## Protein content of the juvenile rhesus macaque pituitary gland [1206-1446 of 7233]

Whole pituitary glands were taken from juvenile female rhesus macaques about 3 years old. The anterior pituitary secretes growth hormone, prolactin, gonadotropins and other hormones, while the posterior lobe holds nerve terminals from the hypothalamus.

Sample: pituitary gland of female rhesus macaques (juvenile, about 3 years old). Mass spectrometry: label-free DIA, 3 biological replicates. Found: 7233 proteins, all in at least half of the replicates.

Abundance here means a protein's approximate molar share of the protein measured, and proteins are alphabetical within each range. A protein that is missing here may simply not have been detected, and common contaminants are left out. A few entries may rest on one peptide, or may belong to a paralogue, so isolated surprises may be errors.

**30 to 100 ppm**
* A0A1D5Q0P6
* A0A1D5Q2L0
* A0A1D5Q2M3
* A0A1D5Q3N7
* A0A1D5Q3R9
* A0A1D5Q4P4
* A0A1D5Q622
* A0A1D5Q7J2
* A0A1D5QB83
* A0A1D5QBF8
* A0A1D5QGP4
* A0A1D5QGY4
* A0A1D5QGZ9
* A0A1D5QHI0
* A0A1D5QIE6
* A0A1D5QKS3
* A0A1D5QPP4
* A0A1D5QST3
* A0A1D5QTA7
* A0A1D5QTJ0
* A0A1D5QTK4
* A0A1D5QWM5
* A0A1D5QXN2
* A0A1D5QY25
* A0A1D5QYT5
* A0A1D5QZ96
* A0A1D5R4A9
* A0A1D5R6F9
* A0A1D5R913
* A0A1D5RB42
* A0A1D5RD06
* A0A1D5RDD4
* A0A1D5REH6
* A0A1D5RGV4
* A0A1D5RI42
* A0A1D5RIU6
* A0A1D5RJN2
* A0A1D5RK31
* AARS, Alanine--tRNA ligase
* ACTA1, Actin, cytoplasmic 1
* ADAR, Double-stranded RNA-specific adenosine deaminase
* AP1B1, AP complex subunit beta
* AP2A1, AP-2 complex subunit alpha
* AP2B1, AP complex subunit beta
* AP2S1, AP-2 complex subunit sigma
* APOE, Apolipoprotein E
* APPL1, DCC-interacting protein 13-alpha
* APRT, Adenine phosphoribosyltransferase
* ARF3, peptidylprolyl isomerase
* ARPC5L, Actin-related protein 2/3 complex subunit 5
* ATP6V1D, V-type proton ATPase subunit D
* ATP6V1E1, ATPase H+ transporting V1 subunit E1
* BCKDHB, 3-methyl-2-oxobutanoate dehydrogenase (2-methylpropanoyl-transferring)
* BGN, Biglycan
* C10orf116, Adipose specific 2
* C1QBP, Complement component 1 Q subcomponent-binding protein, mitochondrial
* CALD1, Caldesmon isoform 5
* CCAR2, Cell cycle and apoptosis regulator 2
* CD63, Tetraspanin
* CEND1, Cell cycle exit and neuronal differentiation protein 1
* CEPT1, Choline/ethanolaminephosphotransferase 1
* CFL2, Cofilin-2
* CGB1, Chorionic gonadotropin beta subunit 1
* CHDH, Choline dehydrogenase
* CHID1, Chitinase domain-containing protein 1
* CHMP1B, Charged multivesicular body protein 1b
* CHMP4B, Charged multivesicular body protein 4B
* CMBL, Carboxymethylenebutenolidase homolog
* CNN2, Calponin
* CNN3, Calponin
* COPE, Coatomer subunit epsilon
* COPS3, COP9 signalosome complex subunit 3
* COPS8, COP9 signalosome complex subunit 8
* COTL1, Coactosin-like protein
* CPSF6, Cleavage and polyadenylation specificity factor subunit 6
* CPSF7, Cleavage and polyadenylation specificity factor subunit 7
* CRELD1, protein disulfide-isomerase
* CTNNB1, Catenin beta-1
* CTNND1, Catenin delta 1
* CYB5A, Cytochrome b5
* CYFIP1, Cytoplasmic FMR1-interacting protein 1 isoform a
* DCTN1, Dynactin subunit 1
* DCTN3, Dynactin subunit 3
* DICER1, Endoribonuclease Dicer
* DKC1, H/ACA ribonucleoprotein complex subunit DKC1
* DPYSL5, Dihydropyrimidinase-related protein 5
* DTNBP1, Dysbindin isoform a
* DYNC1LI2, Dynein light intermediate chain
* EGK_01062, Adenosylhomocysteinase
* EGK_03985, Transmembrane protein 43
* EGK_04613, Collagen alpha-1(III) chain
* EGK_05830, Mitochondrial glutamate carrier 1
* EGK_05961, Cathepsin F
* EGK_06285, Mitochondrial carrier homolog 2
* EGK_06335, Very-long-chain 3-oxoacyl-CoA reductase
* EGK_08321, Vitronectin
* EGK_09255, FRAS1-related extracellular matrix protein 2
* EGK_09507, AFG3-like protein 2
* EGK_09938, Endophilin-A2
* EGK_10413, Peptidyl-prolyl cis-trans isomerase
* EGK_13188, Protein KNP-I
* EGK_15656, Large ribosomal subunit protein uL6
* EGK_16033, Ankyrin-2
* EGK_17425, TP53-binding protein 1
* EGK_17651, Pyruvate kinase
* EGK_18575, Eukaryotic translation initiation factor 5
* EGK_21421, Sec1 family domain-containing protein 1
* EIF2S1, Eukaryotic translation initiation factor 2 subunit 1
* EIF2S3, protein-synthesizing GTPase
* EIF3B, Eukaryotic translation initiation factor 3 subunit B
* EIF3D, Eukaryotic translation initiation factor 3 subunit D
* EIF3F, Eukaryotic translation initiation factor 3 subunit F
* EIF3I, Eukaryotic translation initiation factor 3 subunit I
* ELOC, Elongin-C
* ELP4, Elongator complex protein 4
* EPCAM, Epithelial cell adhesion molecule
* ERBB4, Receptor protein-tyrosine kinase
* F1D882, Anti-quaternary epitope monoclonal antibody heavy chain
* F6WLV7
* F6Z6Q9
* F7ERJ8
* F7FG46, Thioredoxin domain-containing protein 12
* F7G8J6
* F7GAP2
* F7GF27
* F7GVF3
* F7GYA0
* F7HCD8
* F7HJF7
* FAM115A, Protein FAM115A isoform 1
* FAM127A, Family with sequence similarity 127, member A
* FARSA, Phenylalanine--tRNA ligase alpha subunit
* FBP1, Fructose-1,6-bisphosphatase 1
* FKBP9, peptidylprolyl isomerase
* FLNC, Filamin C
* G7MTQ3
* GALNS, N-acetylgalactosamine-6-sulfatase
* GART, Trifunctional purine biosynthetic protein adenosine-3
* GLRX5, Glutaredoxin-related protein 5, mitochondrial
* GMFB, Glia maturation factor
* GMPPA, Mannose-1-phosphate guanylyltransferase regulatory subunit alpha
* GPD2, Glycerol-3-phosphate dehydrogenase
* GPX4, Glutathione peroxidase
* GSPT1, G1 to S phase transition 1
* GSS, Glutathione synthetase
* GSTK1, Glutathione S-transferase kappa
* GSTT2, glutathione transferase
* H1FX, Histone H1x
* H9FVN2
* H9H302, Immunoglobulin lambda variable 3-9
* HIBADH, 3-hydroxyisobutyrate dehydrogenase
* HP1BP3, Heterochromatin protein 1-binding protein 3
* HRSP12, 2-iminobutanoate/2-iminopropanoate deaminase
* HSPH1, Heat shock protein 105 kDa
* ISOC1, Isochorismatase domain-containing protein 1
* KRAS, small monomeric GTPase
* KTN1, Kinectin isoform a
* LAMA2, Laminin subunit alpha-2
* LAMTOR1, Ragulator complex protein LAMTOR1
* LAMTOR3, Ragulator complex protein LAMTOR3
* LOC114669765, Sulfotransferase
* LOC696134, Uncharacterized protein
* LOC702046, Serpin B6
* LOC719242, Large ribosomal subunit protein eL20
* LRRC47, Leucine-rich repeat-containing protein 47
* MAGOH, Mago homolog, exon junction complex subunit
* MANSC1, MANSC domain containing 1
* MAOA, Amine oxidase
* MAPT, Microtubule-associated protein
* MCTS1, Malignant T-cell-amplified sequence
* ME2, Malic enzyme
* MECP2, Methyl-CpG-binding protein 2
* MSI2, Musashi RNA binding protein 2
* MTPN, Myotrophin
* MYEF2, Myelin expression factor 2
* NAP1L1, Nucleosome assembly protein 1-like 1
* NAPG, Gamma-soluble NSF attachment protein
* NCSTN, Nicastrin
* ND3, NADH-ubiquinone oxidoreductase chain 3
* ND5, NADH-ubiquinone oxidoreductase chain 5
* NDUFA12, NADH dehydrogenase [ubiquinone] 1 alpha subcomplex subunit 12
* NDUFB3, NADH dehydrogenase [ubiquinone] 1 beta subcomplex subunit 3
* NDUFB8, NADH dehydrogenase [ubiquinone] 1 beta subcomplex subunit 8, mitochondrial
* NENF, Neudesin
* NME3, Nucleoside diphosphate kinase
* NOSIP, Nitric oxide synthase-interacting protein
* OPA1, Dynamin-like GTPase OPA1, mitochondrial
* OSGEP, N(6)-L-threonylcarbamoyladenine synthase
* PDCD10, Programmed cell death 10
* PDCD5, Programmed cell death protein 5
* PDGFD, Platelet-derived growth factor D
* PITPNA, Phosphatidylinositol transfer protein alpha isoform
* PLOD3, procollagen-lysine 5-dioxygenase
* PPP1R7, Protein phosphatase 1 regulatory subunit 7
* PPP2R2A, Serine/threonine-protein phosphatase 2A 55 kDa regulatory subunit B
* PPP3CA, Serine/threonine-protein phosphatase
* PSMC6, 26S proteasome regulatory subunit 10B
* PSMD1, 26S proteasome non-ATPase regulatory subunit 1
* PSMD7, 26S proteasome non-ATPase regulatory subunit 7
* QARS1, Glutamine--tRNA ligase
* RAB1A, RAB1A, member RAS onco family
* RAP1GDS1, Rap1 GTPase-GDP dissociation stimulator 1
* RARS1, Arginine--tRNA ligase, cytoplasmic
* RBM8A, RNA-binding protein 8A
* RNPEP, Aminopeptidase B
* RPL3, 60S ribosomal protein L3
* RUNDC3B, RUN domain-containing protein 3B
* RUSF1, RUS family member 1
* SAE1, SUMO-activating enzyme subunit 1
* SEC23A, Protein transport protein SEC23
* SELENOH, Selenoprotein H
* SERPINB1, Leukocyte elastase inhibitor
* SERPINB8, Serpin B8 isoform a
* SERPING1, Plasma protease C1 inhibitor
* SF3A1, Splicing factor 3A subunit 1
* SH3GLB2, Endophilin-B2
* SLC25A1, Tricarboxylate transport protein, mitochondrial
* SLC25A13, Electrogenic aspartate/glutamate antiporter SLC25A13, mitochondrial
* SLC25A24, Mitochondrial adenyl nucleotide antiporter SLC25A24
* SLC44A2, Choline transporter-like protein
* SNRNP200, U5 small nuclear ribonucleoprotein 200 kDa helicase
* SNRPA1, Small nuclear ribonucleoprotein polypeptide A'
* SORBS2, Sorbin and SH3 domain-containing protein 2 isoform 3
* SPOCK2, Testican-2
* SRP68, Signal recognition particle subunit SRP68
* SSRP1, FACT complex subunit SSRP1
* SYNGR1, Synaptogyrin 1
* TFAM, Transcription factor A, mitochondrial
* TLN2, Talin 2
* TMEM167A, Protein kish
* TMX1, Thioredoxin-related transmembrane protein 1
* TPM1, Tropomyosin alpha-1 chain isoform 4
* TRMT2A, tRNA (uracil-5-)-methyltransferase homolog A
* TSPAN3, Tetraspanin
* U2AF1, U2 small nuclear RNA auxiliary factor 1
* UBA6, Ubiquitin-like modifier-activating enzyme 6
* UFD1, Ubiquitin recognition factor in ER associated degradation 1
* UPF1, Regulator of nonsense transcripts 1
* USP7, Ubiquitin carboxyl-terminal hydrolase 7
* VAPB, VAMP associated protein B and C
* WARS1, Solute carrier family 25 member 47